## Uncharacterized protein (A0A287IFK7) in Hordeum vulgare

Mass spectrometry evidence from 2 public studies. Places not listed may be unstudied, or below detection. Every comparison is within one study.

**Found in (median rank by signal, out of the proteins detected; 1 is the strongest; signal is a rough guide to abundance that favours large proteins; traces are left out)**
- root tip: #630 of 3900 (1 study)
- root: #1100 of 1900 (1 study)
- shoot: #1200 of 1800 (1 study)